# PA14_61130 – Putative cytochrome c, Pseudomonas aeruginosa

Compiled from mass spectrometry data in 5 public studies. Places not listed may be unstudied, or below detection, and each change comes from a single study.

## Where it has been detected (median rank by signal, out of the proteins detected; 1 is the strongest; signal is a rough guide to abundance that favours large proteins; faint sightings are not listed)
- cultured cells — rank 1700 of 2500 (4 studies, 840 to 2900)

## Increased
- Pseudomonas aeruginosa PA14 liquid cultures; 3 h vs 1 h of growth: 1.9x (n=4)

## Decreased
- Pseudomonas aeruginosa PA14 liquid cultures; 6 h vs 1 h of growth: 1.6x (n=4)
- Pseudomonas aeruginosa PA14 liquid cultures; 10 h vs 1 h of growth: 1.9x (n=4)